## Arabidopsis thaliana TIM22-2 – Chloroplastic import inner membrane translocase subunit TIM22-2

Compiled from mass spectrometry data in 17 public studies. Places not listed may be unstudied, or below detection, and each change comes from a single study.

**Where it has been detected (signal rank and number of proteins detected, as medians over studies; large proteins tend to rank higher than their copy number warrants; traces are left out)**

- rosette; rank 1400 of 4600 (2 studies, 1300 to 1500)
- seed; rank 1900 of 7800 (1 study)
- shoot; rank 2000 of 6000 (3 studies, 1500 to 2400)
- seedling; rank 2100 of 5400 (5 studies, 1900 to 3500)
- whole plant; rank 2200 of 4900 (3 studies, 1700 to 2600)
- leaf; rank 1900 of 3500 (2 studies, 1700 to 2200)
- root; rank 3300 of 7600 (3 studies, 1600 to 4400)

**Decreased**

- rosette leaves of 7-week-old Arabidopsis thaliana Col-0 plants grown in short days; gnat7 knockout vs wild type: 1.6× (n=4)
- 6-day-old Arabidopsis thaliana Col-0 seedlings; lincomycin vs untreated, in Col-0: 4.8× (n=3)
- Arabidopsis thaliana Col-0 plants; carbon starvation vs control with carbon: 2.7× (n=4)
- Arabidopsis thaliana Col-0 plants; nitrogen starvation vs control with nitrogen: 2.7× (n=4)
- Arabidopsis thaliana plants; carbon starvation vs control with carbon, in atg5 knockout: 3.8× (n=4)
- Arabidopsis thaliana plants; nitrogen starvation vs control with nitrogen, in atg5 knockout: 2.4× (n=4); this study has 4 more such comparisons